Title: Pseudomonas putida UPF0313 protein PP_4872 (PP_4872)

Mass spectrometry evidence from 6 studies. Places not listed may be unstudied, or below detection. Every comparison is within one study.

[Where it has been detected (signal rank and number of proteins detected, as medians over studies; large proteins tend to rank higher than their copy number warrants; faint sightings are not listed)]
- cultured cells  no. 1200 of 2600 (3 studies, 270 to 2000)

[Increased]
- engineered Pseudomonas putida KT2440 strain grown in M9 minimal medium | p-coumarate added to D-alanine and L-malate vs D-alanine and L-malate alone | 4.7x (n=3)

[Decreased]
- Pseudomonas putida KT2440 strain HGL0640 cultured in M9 glucose medium | isoprenol vs no isoprenol | quantified only in 0640 no isoprenol (n=3)
- Pseudomonas putida KT2440 engineered strain 2595 | 24 h vs 8 h in tubes | 2.2x (n=3)
- Pseudomonas putida KT2440 cells in early exponential growth | 30 mM NaF vs no NaF in PP_3125 deletion | 2.4x (n=3)
- Pseudomonas putida KT2440 cells in early exponential growth | 0.2 mM NaF vs no NaF in crcB deletion | 2.1x (n=3)

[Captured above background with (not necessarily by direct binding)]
- Pseudomonas putida KT2440 cells labeled in situ and enriched on streptavidin | PQQ2 probe vs native PQQ | 4x (n=4)
- Pseudomonas putida KT2440 cells labeled in situ and enriched on streptavidin | PQQ4 probe vs native PQQ | 3.7x (n=4)